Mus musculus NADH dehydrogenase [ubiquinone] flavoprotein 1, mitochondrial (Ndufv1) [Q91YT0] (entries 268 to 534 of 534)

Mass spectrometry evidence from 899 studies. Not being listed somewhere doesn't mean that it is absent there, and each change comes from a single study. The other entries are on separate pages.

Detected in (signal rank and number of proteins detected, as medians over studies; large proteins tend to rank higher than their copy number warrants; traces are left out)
* blood basophils — #1100 of 3700 (1 study)
* skin fibroblasts — #1400 of 5400 (1 study)
* Th2 cells — #1600 of 7200 (2 studies, 1400 to 1900)
* B cells — #1500 of 6000 (3 studies, 750 to 1600)
* MEF cells — #1400 of 5100 (1 study)
* GT1-7 cells — #1200 of 3700 (1 study)
* cardiac endothelial cells — #890 of 2100 (1 study)
* morula — #1100 of 3300 (3 studies, 570 to 1100)
* alveolar macrophages — #1200 of 4000 (1 study)
* γδT17 cells — #1500 of 6100 (1 study)
* bone marrow-derived macrophages — #1300 of 4300 (12 studies, middle half 1100 to 1500)
* colon secretory progenitor cells — #670 of 1100 (1 study)
* mini-oocytes — #1600 of 6000 (1 study)
* neocortex — #1400 of 5100 (1 study)
* skin — #1000 of 2600 (4 studies, 930 to 1400)
* embryo head — #1800 of 7400 (1 study)
* Hepa 1-6 cells — #1600 of 6100 (2 studies, 1600 to 1700)
* splenic CD4+ T cells — #880 of 1700 (1 study)
* CGR8 cells — #1700 of 6000 (1 study)
* lung tumor-derived cells — #910 of 1800 (1 study)
* immortalized bone marrow-derived macrophages — #1400 of 4400 (5 studies, 480 to 2200)
* ileum (Mus musculus with Schistosoma mansoni) — #710 of 1100 (1 study)
* 1-cell embryo — #1100 of 2500 (1 study)
* Hoxb8 progenitor cells — #1500 of 4800 (1 study)
* 2-cell embryo — #940 of 1800 (2 studies, 870 to 1000)
* 8-cell embryo — #1100 of 2400 (3 studies, 970 to 1100)
* pre-B cells — #1200 of 3000 (2 studies, 1000 to 1400)
* reticulocytes — #990 of 2000 (1 study)
* tail tendon — #1100 of 2300 (1 study)
* oocytes and preimplantation embryos — #1200 of 2600 (1 study)
* lung neutrophils — #1400 of 4000 (2 studies, 1100 to 1800)
* bone marrow neutrophils — #1400 of 3700 (4 studies, 630 to 1800)
* granulosa cells — #1300 of 3200 (1 study)
* 3T3-L1 adipocytes — #1300 of 3000 (1 study)
* lens — #1300 of 3100 (2 studies)
* activated splenocytes — #1700 of 5000 (1 study)
* CLU177 cells — #1500 of 4100 (1 study)
* leukemia stem cells — #1900 of 6100 (2 studies, 1300 to 2400)
* ML-1 cells — #2000 of 7000 (1 study)
* MH22a cells — #1900 of 6300 (1 study)
* full-grown oocytes — #1400 of 3200 (2 studies, 1200 to 1600)
* BMA3.1A7 cells — #1800 of 5500 (1 study)
* midbrain — #1800 of 5100 (1 study)
* natural killer cells — #1700 of 4600 (1 study)
* nucleus pulposus — #1700 of 4300 (1 study)
* pancreatic cancer cells — #2200 of 7100 (1 study)
* abscess interface (Mus musculus with Staphylococcus aureus) — #1200 of 2200 (1 study)
* RIL-175 cells — #1200 of 1900 (1 study)
* monocytic MDSCs — #1200 of 1900 (1 study)
* renal proximal tubule cells — #1300 of 2000 (1 study)
* Pfa1 cells — #1900 of 4100 (1 study)
* NIH-3T3 cells — #2200 of 5300 (6 studies, 1700 to 3000)
* Pfa1 embryonic fibroblasts — #1600 of 2800 (1 study)
* lung adenocarcinoma cells — #2200 of 5500 (1 study)
* bEnd.3 cells — #2200 of 5300 (2 studies, 2000 to 2400)
* MPC3 cells — #1600 of 2500 (1 study)
* cancer-associated fibroblasts — #2300 of 5500 (1 study)
* CT26 cells — #1400 of 2100 (1 study)
* RAW264.7 cells (Mus musculus with Streptococcus suis) — #1700 of 2800 (1 study)
* Hoxb8-derived neutrophils — #2300 of 3900 (1 study)
* mast cells — #3000 of 6600 (1 study)
* induced regulatory T cells — #2400 of 3800 (1 study)
* mammary xenograft tumor (Homo sapiens with Mus musculus) — #4100 of 8100 (1 study)

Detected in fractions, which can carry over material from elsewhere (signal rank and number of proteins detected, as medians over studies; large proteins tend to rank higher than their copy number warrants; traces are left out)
* heart, membranes — #55 of 3800 (2 studies, 45 to 65)
* heart, integral membranes — #33 of 1100 (1 study)
* prefrontal cortex, synaptic membranes — #73 of 3100 (1 study)
* skeletal muscle, integral membranes — #45 of 1100 (1 study)
* kidney tubular epithelial cells, mitochondria — #56 of 1400 (1 study)
* kidney, integral membranes — #66 of 1700 (1 study)
* kidney, extracted fraction — #79 of 2300 (1 study)
* hippocampus, synaptic membranes — #90 of 2900 (1 study)
* spleen, integral membranes — #79 of 2200 (1 study)
* heart, mitochondria — #52 of 890 (16 studies, middle half 37 to 56)
* brain, mitochondria — #89 of 2400 (3 studies, 55 to 110)
* cerebellum, synaptic membranes — #110 of 3000 (1 study)
* heart left ventricle, soluble fraction — #120 of 3800 (1 study)
* brown adipose tissue, mitochondria — #69 of 1100 (7 studies, 49 to 77)
* urinary bladder, integral membranes — #92 of 1800 (1 study)
* striatum, synaptic mitochondria — #70 of 1000 (1 study)
* heart, decellularized extracellular matrix — #120 of 2600 (1 study)
* hippocampus, P2 membrane fraction — #120 of 2900 (1 study)
* striatum, synaptic membranes — #120 of 2700 (2 studies, 89 to 160)
* hippocampus, synaptosomes — #150 of 3900 (6 studies, 120 to 200)
* cerebral cortex, synaptosomes — #190 of 6400 (2 studies, 140 to 240)
* forebrain, integral membranes — #110 of 1900 (1 study)
* intestine, integral membranes — #110 of 1900 (1 study)
* skeletal muscle, mitochondria — #46 of 340 (3 studies, 32 to 61)
* kidney, mitochondria — #88 of 1100 (2 studies, 68 to 110)
* synaptosomes — #130 of 2300 (2 studies, 120 to 150)
* brown adipocytes, mitochondria — #160 of 3200 (1 study)
* retina photoreceptor segments, photoreceptor segments — #160 of 3000 (1 study)
* hippocampus, FACS-sorted mossy fiber synaptosomes — #150 of 2400 (1 study)
* cerebral cortex, synaptic membranes — #100 of 1100 (1 study)
* skeletal muscle, myofibrillar fraction — #100 of 1100 (1 study)
* hippocampus, autophagic vesicles — #130 of 1800 (1 study)
* brain, membranes — #200 of 3700 (4 studies, 120 to 230)
* brain, synaptoneurosomes — #220 of 4300 (1 study)
* neocortex, polysomes — #150 of 2000 (1 study)
* brain and spinal cord, myelin — #220 of 4400 (1 study)
* striatum synaptosomes, synaptosomes — #170 of 2500 (1 study)
* skeletal muscle, soluble fraction — #190 of 3100 (1 study)
* spinal cord, insoluble fraction — #230 of 3800 (1 study)
* striatum, synaptosomes — #330 of 7800 (1 study)
* intestinal organoids, mitochondria — #220 of 2700 (1 study)
* brain, myelin — #180 of 1600 (1 study)
* liver, mitochondria — #180 of 1600 (9 studies, middle half 170 to 250)
* bone marrow, membranes — #440 of 8500 (1 study)
* retina, membranes — #310 of 4200 (1 study)
* gastrocnemius muscle, soluble fraction — #320 of 4300 (1 study)
* macrophages, ribosomes — #190 of 1400 (1 study)
* brain, mitochondrial-derived vesicles — #90 of 330 (1 study)
* skeletal muscle, insoluble fraction — #210 of 1800 (1 study)
* cerebral cortex, synaptoneurosomes — #370 of 5500 (2 studies, 160 to 580)
* inferior colliculus, synaptosome-enriched P2 fraction — #350 of 4700 (1 study)
* cortical neuron soma, soma — #400 of 5800 (1 study)
* lung, integral membranes — #250 of 2200 (1 study)
* brain microvessels, microvascular fragments — #520 of 9100 (1 study)
* brain, synaptosomes — #250 of 1800 (1 study)
* kidney, nuclear extract — #520 of 7200 (1 study)
* liver, extracellular vesicles — #230 of 1400 (1 study)
* neocortex, 80S ribosomes — #310 of 2200 (1 study)
* cerebellar neurons, axons — #220 of 1100 (1 study)
* striatum, crude synaptosomes — #190 of 830 (1 study)
* liver, membranes — #420 of 3500 (1 study)
* tail tendon, soluble fraction — #380 of 2600 (1 study)
* skeletal muscle, cytosol — #290 of 1500 (1 study)
* hepatic stellate cells, membranes — #470 of 3900 (1 study)
* adipocytes, extracellular vesicles — #330 of 1800 (1 study)
* liver, cytoplasm — #680 of 6600 (1 study)
* C2C12 cells, nucleus — #630 of 5800 (1 study)
* splenic dendritic cells, intracellular compartment — #320 of 1500 (1 study)
* primary hepatocytes, insoluble fraction — #390 of 2200 (1 study)
* cortical neuron neurites, neurites — #570 of 4500 (1 study)
* cerebral cortex, synaptic fraction — #350 of 1700 (1 study)
* GT1-7 cells, light organelle pellet — #510 of 3500 (1 study)
* frontal cortex, synaptosomes — #490 of 3000 (1 study)
* liver, nuclear extract — #730 of 6500 (1 study)
* retina outer nuclear layer, outer nuclear layer — #510 of 3200 (1 study)
* brain, synaptic vesicles — #520 of 3100 (1 study)
* primary myoblasts, cytoplasm — #590 of 3800 (1 study)
* embryonic fibroblasts, membranes — #580 of 3700 (1 study)
* testis, 80S ribosomes — #360 of 1400 (1 study)
* cortical neurons, axons — #340 of 1100 (1 study)
* embryonic stem cells, nucleus — #820 of 6700 (1 study)
* GT1-7 cells, mitochondria — #590 of 3400 (1 study)
* mesothelial cells, membranes — #800 of 6000 (1 study)
* lung, nuclear extract — #920 of 7400 (1 study)
* small intestinal epithelial cells, membranes — #900 of 6400 (1 study)
* cerebral cortex, cytosol — #1200 of 8200 (1 study)
* stem cells, chromatin — #1000 of 4300 (1 study)
* brain, nucleus — #870 of 3100 (1 study)
* pancreas, soluble fraction — #1000 of 4000 (1 study)
* C2C12 cells, cytoplasm — #1500 of 6900 (1 study)
* gonadal white adipocytes, culture medium — #1900 of 6900 (1 study)

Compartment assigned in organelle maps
* mitochondrion — cortical neurons, E14TG2a cells, RAW264.7 cells

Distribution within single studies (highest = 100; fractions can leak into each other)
* heart mitochondria 100, kidney mitochondria 32, brown adipose tissue mitochondria 30, liver mitochondria 22
* right ventricle 100, left ventricle 45, left atrium 36, right atrium 33
* heart 100, kidney 66, telencephalon 55, skeletal muscle 55, down to spleen 42
* kidney 100, brain 70, liver 46
* kidney 100, lung 16, spleen 5, thymus 4
* BV-2 cells 100, microglia 66, cultured microglia 42
* kidney 100, brain 66, liver 57
* heart 100, skeletal muscle 37, brain 26, kidney 26, down to spleen 2
* dorsal spinal cord 100, dorsal root ganglion 40, sciatic nerve 31, paw skin 18
* fractions of 4T1 cells: motile vesicles 100, blebbisomes 49, 2800 g pellet 23, large extracellular vesicles 5, down to small extracellular vesicles 1

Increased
* angiotensin II infusion vs saline [aorta segments of adult male Ldlr-/- mice]: 2.2-fold (n=48)
* 4 weeks vs 1 week of age [brain of C57BL/6J mice]: 2.8-fold (n=9)
* 12 weeks high-fat diet vs chow diet, in wild type [brown adipose tissue of mice]: 1.5-fold (n=4)
* Zbed6 knockout vs wild type [C2C12 mouse myoblast cells]: 1.8-fold
* CYLD-deficient vs wild-type, day 3 of reprogramming [mouse embryonic fibroblasts and early iPSC colonies during reprogramming with Yamanaka factors]: 1.7-fold (n=3)
* CYLD-deficient vs wild-type, day 4 of reprogramming [mouse embryonic fibroblasts and early iPSC colonies during reprogramming with Yamanaka factors]: 1.6-fold (n=3)
* Clpp knockout vs control, both with non-targeting siRNA [immortalized mouse embryonic fibroblasts]: 1.9-fold (n=3)
* Lonp1 siRNA knockdown (48 h) vs non-targeting siRNA [immortalized mouse embryonic fibroblasts]: 3.1-fold (n=3)
* Clpp knockout plus Lonp1 knockdown vs control [immortalized mouse embryonic fibroblasts]: 3.6-fold (n=3)
* Lonp1 siRNA knockdown vs non-targeting siRNA, both in Clpp knockout cells [immortalized mouse embryonic fibroblasts]: 1.9-fold (n=3)
* CLPP siRNA vs non-targeting control siRNA [mouse embryonic fibroblasts]: 1.5-fold (n=4)
* CLPP siRNA vs control, both treated with 1.5 mM IMT for 48 h [mouse embryonic fibroblasts]: 1.7-fold (n=4)
* 4 weeks vs 1 week of age [kidney of C57BL/6J mice]: 3.3-fold (n=10)
* AML1-ETO-driven vs MLL-AF9-driven leukemia [leukemia stem cell-enriched GFP+Kit+ bone marrow cells from mice transplanted with LSK cells transduced with an oncogene]: 3.1-fold (n=4)
* 32 °C vs 37 °C, both in 350 mOsm/l medium [quiescent primary lung fibroblasts from mice, grown to confluence in culture]: 1.4-fold (n=2)
* cycloheximide vs control [mouse NIH/3T3 fibroblasts]: 1.8-fold (n=4)
* 24 h 2D culture of primary hepatocytes vs whole liver [primary hepatocytes isolated from liver of adult male C57BL/6NTac mice and 2D-cultured vs liver of adult male C57BL/6NTac mice]: 3.2-fold (n=8)
* cold (5 °C) vs thermoneutral (30 °C), 3 weeks [subcutaneous white adipose tissue of male C57BL/6J mice]: 4.1-fold (n=5)
* 5% protein vs 20% protein diet, both high-carbohydrate, wild type [white adipose tissue of mice]: 2.7-fold (n=4)

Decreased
* obese vs lean mice, ultracentrifugation-isolated AdEVs [adipocyte-derived extracellular vesicles from epididymal white adipose tissue of male C57BL/6J mice, isolated by ultracentrifugation]: 1.8-fold (n=4)
* germline Ucp1 knockout vs wild type [brown adipose tissue of adult mice]: 1.9-fold (n=8)
* sorafenib vs DMSO [C2C12 mouse myotubes]: 2.2-fold (n=3)
* CD3/CD28 stimulation for 48 h vs not stimulated, Foxk1 knockout [CD8+ T cells from wild-type mice]: 1.6-fold (n=4)
* neonatal vs normal-hearing adult [cochleae of male BALB/c mice vs cochleae of adult male BALB/c mice]: 1.9-fold (n=3)
* Citrobacter rodentium infection (14 days) vs uninfected, in epithelial Dhps-deleted mice [isolated colonic epithelial cells of mice]: 2.1-fold (n=3)
* epithelial Dhps deletion vs floxed control, both infected with Citrobacter rodentium [isolated colonic epithelial cells of mice]: 1.7-fold (n=3)
* wild-type C. rodentium-attached cells (6 dpi) vs uninfected [EpCAM+ colonic epithelial cells sorted from distal colon of C57BL/6 mice]: 1.5-fold (n=3)
* CRM12 C. rodentium-attached cells (6 dpi) vs uninfected [EpCAM+ colonic epithelial cells sorted from distal colon of C57BL/6 mice]: 1.4-fold (n=3)
* Usp30 knockout vs wild type, IL-2 maintained [in vitro activated cytotoxic T lymphocytes from mouse, maintained in IL-2]: 3.1-fold (n=4)
* Usp30 knockout vs wild type, both restimulated with anti-CD3 for 4.5 h [in vitro activated cytotoxic T lymphocytes from mouse, maintained in IL-2]: 2.9-fold (n=4)
* Usp30 knockout vs wild type, both restimulated with anti-CD3 for 4.5 h plus cycloheximide [in vitro activated cytotoxic T lymphocytes from mouse, maintained in IL-2]: 3.7-fold (n=4)
* day 3 vs day 0 of reprogramming, wild-type [mouse embryonic fibroblasts and early iPSC colonies during reprogramming with Yamanaka factors]: 1.6-fold (n=3)
* RAPIDASH eluate vs sucrose cushion pellet [ribosome-associated proteins enriched by RAPIDASH from mouse E14 embryonic stem cells vs ribosome-containing sucrose cushion pellet from mouse E14 embryonic stem cells]: 1.5-fold (n=3)
* 8 weeks high-fat diet vs 8 weeks regular chow [epididymal visceral white adipose tissue of mice]: 4.9-fold (n=5)
* 4 weeks high-fat diet then 4 weeks chow vs 8 weeks regular chow [epididymal visceral white adipose tissue of mice]: 4.7-fold (n=5)
* medium from Atg7 knockout adipocytes vs medium from wild type adipocytes, both on high-fat diet [medium conditioned for 24 h by gonadal white adipose tissue adipocytes from high-fat-diet-fed mice]: 1.7-fold (n=4)
* Ssbp1 knockout vs control [ultrapure mitochondria isolated from hearts of 11-week-old mice]: 2.1-fold (n=5)
* Ssbp1 knockout vs control [ultrapure mitochondria isolated from hearts of 17-week-old mice]: 7-fold (n=5)
* heterozygous Chchd10 mutant knock-in vs wild type [heart tissue of mice]: 2.1-fold (n=4)
* Polrmt knockout vs control [Percoll-purified mitochondria from hearts of mice]: 4.4-fold (n=9)
* Tfam knockout vs control [Percoll-purified mitochondria from hearts of mice]: 8.3-fold (n=2)
* Mterf4 knockout vs control [Percoll-purified mitochondria from hearts of mice]: 13-fold (n=4)
* Lrpprc knockout vs control [Percoll-purified mitochondria from hearts of mice]: 2.3-fold (n=3); this study has 2 more such comparisons
* Slirp knockout vs wild type [Percoll-purified heart mitochondria of 12-week-old C57BL/6N mice]: 1.6-fold (n=5)
* Ant1 knockout vs wild type [hearts of C57BL/6J mice]: 1.5-fold (n=3)
* Barth syndrome model vs wild type, both given solvent [heart tissue of mice]: 2.3-fold (n=3)
* Rbm20 P635L knock-in vs wild type [NP-40 soluble fraction of left ventricles of 14-17 week old mice]: 1.4-fold (n=6)
* Rbm20 R636Q knock-in vs wild type [NP-40 soluble fraction of left ventricles of 14-17 week old mice]: 1.7-fold (n=6)
* cardiomyocyte Rhot1/2 knockout vs control, at 4 weeks of age [left ventricular heart tissue of mice with cardiomyocyte-selective Rhot1/2 deletion or controls]: 1.6-fold (n=6)
* day 4 neutrophils vs day 0 progenitors, control cells [neutrophils differentiated from mouse Hoxb8 cells for 4 days vs mouse Hoxb8 cell-derived progenitors, before differentiation]: 1.7-fold (n=3)
* Pam3CSK4 (100 ng/mL, 6 h) vs untreated [immortalized bone-marrow-derived macrophages from mice]: 2.6-fold (n=3)
* extracellular Kdo2-lipid A (1 ng/mL, 24 h) vs untreated [immortalized bone-marrow-derived macrophages from mice]: 2-fold (n=3)
* Pam3CSK4 priming then transfected Kdo2-lipid A vs untreated [immortalized bone-marrow-derived macrophages from mice]: 2.7-fold (n=3)
* Pam3CSK4 priming then transfected lipid IVa vs untreated [immortalized bone-marrow-derived macrophages from mice]: 3.1-fold (n=3)
* wild-type Citrobacter rodentium infection vs uninfected [intestinal epithelial cells isolated from the colon of mice]: 1.4-fold (n=2)
* unilateral ureteral obstruction vs sham operation [kidney of adult mice]: 4-fold (n=5)
* postnatal day 30 vs postnatal day 1, wild type [whole lenses of postnatal day 30 C57BL/6J mice vs whole lenses of postnatal day 1 C57BL/6J mice]: 1.4-fold (n=3)
* DEN-induced tumor vs nontumor tissue of DEN-treated mice [mitochondria isolated from liver of adult C3H/HeJ mice]: 1.7-fold (n=9)
* IMT vs vehicle, both on a chow diet [liver tissue of adult male C57BL/6N mice on a chow diet]: 2.6-fold (n=3)
* IMT vs vehicle, both on a high-fat diet [liver tissue of adult male C57BL/6N mice on a high-fat diet]: 2.8-fold (n=3)
* IMT vs vehicle, both on a chow diet [ultrapure mitochondria isolated from liver of adult male C57BL/6N mice on a chow diet]: 2.8-fold (n=3)
* IMT vs vehicle, both on a high-fat diet [ultrapure mitochondria isolated from liver of adult male C57BL/6N mice on a high-fat diet]: 3-fold (n=3)
* hepatocyte-specific Atg7 knockout vs control [cytoplasmic fraction of livers from 3-month-old C57BL/6 mice]: 1.7-fold
* Neisseria OMVs (50 µg/mL, 24 h) vs PBS [mouse macrophages in culture]: 2.8-fold (n=3)
* IL-4 vs untreated [cultured primary mouse mast cells]: 1.5-fold (n=4)
* tirapazamine-resistant subline (kept in 5 µM tirapazamine) vs parental line [mouse MH22a hepatoma cells]: 1.4-fold (n=3)
* valinomycin vs vehicle [mouse NIH-3T3 fibroblasts]: quantified only in DMSO control (n=3)
* Mfn2 knockout vs control, at 8 weeks [YFP-high sorted Purkinje neurons of mice]: 1.7-fold (n=3)
* IFN-γ and LPS (24 h) vs untreated [mouse RAW264.7 macrophage cell line]: 2.2-fold (n=3, technical repeats)
* Pkp2 conditional knockout vs control [right ventricle of mice]: 2-fold (n=5)
* CAG-TFAM overexpression vs control [skeletal muscle of C57BL/6N mice]: 4.4-fold (n=4)
* PolgA mtDNA mutator vs wild type, both sedentary [striatum of 30-week-old male mice]: 1.3-fold (n=4)
* high-fat diet vs control diet [visceral white adipose tissue of adult male C57BL/6 mice]: 1.9-fold (n=6)
* high-fat diet in low responders vs control diet [visceral white adipose tissue of adult male C57BL/6 mice]: 1.7-fold (n=6)

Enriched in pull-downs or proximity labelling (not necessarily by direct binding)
* Twinkle-APEX2 vs empty vector [APEX2 proximity-labelling streptavidin pull-downs from mouse C2C12 myoblasts]: quantified only in Twinkle-APEX2 (n=3)
* Twinkle-K320E-APEX2 vs empty vector [APEX2 proximity-labelling streptavidin pull-downs from mouse C2C12 myoblasts]: quantified only in K320E-APEX2 (n=3)
* EU-labelled vs no-EU control, 0 h of NANOG degradation [EU-RNA click-chemistry pull-downs from mouse embryonic stem cells]: quantified only in EU 0 h (n=3)
* EU-labelled vs no-EU control, 6 h of NANOG degradation [EU-RNA click-chemistry pull-downs from mouse embryonic stem cells]: quantified only in EU 6 h (n=3)
* SSBP1 antibody vs PABPC1 antibody [antibody-guided proximity-labeling pull-downs from mouse RAW264.7 macrophage cells]: 2.6-fold (n=3)

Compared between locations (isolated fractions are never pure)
* MoVes vs small EVs [extracellular vesicles from mouse 4T1 breast cancer cells]: 370-fold higher (n=3)
* MoVes vs large EVs [extracellular vesicles from mouse 4T1 breast cancer cells]: 17-fold higher (n=3)
* GFP-positive interneurons vs GFP-negative cells, both from sham mice [Mus musculus]: 1.5-fold lower (n=6)
* dorsal spinal cord vs dorsal root ganglia [Mus musculus]: 2.5-fold higher (n=6)
* heart vs brown adipose tissue [Mus musculus mitochondria]: 3.5-fold higher (n=5)
* heart vs skeletal muscle [Mus musculus]: 1.8-fold higher (n=4)
* kidney vs liver [Mus musculus mitochondria]: 1.6-fold higher (n=5)
* kidney vs brain [Mus musculus]: 1.4-fold higher (n=2)
* kidney vs brain [Mus musculus]: 1.5-fold higher (n=2)
* kidney vs liver, ZT4 [Mus musculus nuclear extract]: 1.5-fold higher (n=3)
* kidney vs liver, ZT7 [Mus musculus nuclear extract]: 3.3-fold higher (n=3)
* kidney vs liver, ZT10 [Mus musculus nuclear extract]: 1.9-fold higher (n=3)
* liver vs heart [Mus musculus mitochondria]: 4.6-fold lower (n=5)
* liver vs brain [Mus musculus]: 1.5-fold lower (n=2)
* lung vs kidney [Mus musculus]: 7-fold lower (n=3)
* lung vs liver, ZT7 [Mus musculus nuclear extract]: 1.9-fold higher (n=3)
* lung vs liver, ZT10 [Mus musculus nuclear extract]: 2.8-fold lower (n=3)
* preCFU-E vs preMegE, both wild type [Mus musculus]: 1.6-fold higher (n=3)
* outer nuclear layer vs photoreceptor segments, in control mice [Mus musculus]: 4.5-fold lower (n=6)
* right atrium vs right ventricle [heart tissue of mice]: 2.9-fold lower (n=3)
* TIS vs parental cell lysate [Mus musculus T-cell blasts]: 3-fold lower (n=3)
* exosomes vs parental cell lysate [Mus musculus T-cell blasts]: 4-fold lower (n=3)

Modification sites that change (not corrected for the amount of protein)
* S464 phosphorylation (Q91YT0): TrkC D240A;D242A knock-in vs wild type [cortex of 4-6 week-old mice]: 1.3-fold lower (n=4)